RPS26C, Small ribosomal subunit protein eS26x in Arabidopsis thaliana [Q9LYK9]

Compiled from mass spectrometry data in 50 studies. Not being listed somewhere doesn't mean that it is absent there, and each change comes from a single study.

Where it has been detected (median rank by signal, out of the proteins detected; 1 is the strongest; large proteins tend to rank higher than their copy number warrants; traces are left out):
- mature pollen [#34 of 3700 (1 study)]
- embryo [#100 of 1900 (1 study)]
- shoot [#260 of 4400 (5 studies, 180 to 3300)]
- cultured cells [#250 of 3500 (3 studies, 68 to 740)]
- whole plant [#330 of 4800 (4 studies, 260 to 820)]
- seed [#420 of 4600 (2 studies, 330 to 510)]
- root [#510 of 6600 (5 studies, 120 to 4600)]
- seedling [#1200 of 4300 (11 studies, middle half 860 to 1900)]
- leaf [#980 of 2800 (9 studies, middle half 260 to 1300)]
- dry seed [#1000 of 2800 (1 study)]
- rosette [#1300 of 3100 (4 studies, 310 to 3200)]
- cell suspension culture [#2600 of 4800 (1 study)]

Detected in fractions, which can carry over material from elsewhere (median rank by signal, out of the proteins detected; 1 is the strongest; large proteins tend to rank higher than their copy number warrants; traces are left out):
- inflorescence, nuclei-enriched extract [#190 of 3200 (1 study)]
- leaf, cell wall [#350 of 2300 (1 study)]
- leaf, membranes [#410 of 2600 (1 study)]
- seed, polysomes [#1300 of 5300 (1 study)]

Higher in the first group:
- 8 h high light vs normal light — leaves of 5-week-old Arabidopsis thaliana Col-0 plants — 2-fold (n=4)
- 26 h vs 6 h after imbibition — seeds of Arabidopsis thaliana Col-0 — 1.7-fold (n=3)
- heat acclimation (37 °C, 4.5 h) vs control 22 °C, rof1 rof2 double mutant — rof1 rof2 double mutant Arabidopsis thaliana seedlings — quantified only in double heat (n=3)

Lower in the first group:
- Cvi-0 vs Col-0, imbibed seeds, monosomal fraction — seeds of Arabidopsis thaliana accession Cvi-0 vs seeds of Arabidopsis thaliana accession Col-0 — 4.3-fold (n=3)
- Cvi-0 vs Col-0, imbibed seeds, polysomal fraction — seeds of Arabidopsis thaliana accession Cvi-0 vs seeds of Arabidopsis thaliana accession Col-0 — 2.5-fold (n=3)
- 150 mM NaCl for 2 days vs untreated, in Col-0 — seedlings of Arabidopsis thaliana Col-0 — 2-fold (n=3)

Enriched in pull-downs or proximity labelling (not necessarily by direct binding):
- UV crosslinked vs non-crosslinked oligo(dT) capture — oligo(dT) RNA interactome capture pull-downs from leaves of mature Arabidopsis thaliana Col-0 plants — 14-fold (n=4)
- RPL18 pull-down vs Col-0 control — immunoprecipitates from total extracts of Arabidopsis thaliana seedlings — quantified only in RPL18 IP (n=2)
- SR45-TurboID vs TurboID-YFP control — streptavidin pull-downs from 10-day-old Arabidopsis thaliana seedlings — 2.2-fold (n=3)
- Turbo-FMT pull-down vs Turbo-YFP pull-down — streptavidin pull-downs of biotinylated proteins from Arabidopsis thaliana seedlings — 12-fold (n=2)